Title: Cricetulus griseus I79_011909, DNA-directed RNA polymerase I subunit RPA49 [G3HME9]

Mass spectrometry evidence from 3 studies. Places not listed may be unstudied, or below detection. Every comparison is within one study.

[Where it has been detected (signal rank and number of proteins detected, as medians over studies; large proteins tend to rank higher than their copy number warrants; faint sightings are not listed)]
- CHO-K1GS cells; #1300 of 4700 (1 study)
- V79 cells; #1500 of 2200 (1 study)
- CHO-K1 cells; #2400 of 5000 (2 studies, 2200 to 2700)

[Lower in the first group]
- non-antibody-producing CHO-K1GS cells grown in shake-flask culture; stationary phase (168 h) vs exponential growth phase (96 h): 1.6× (n=4)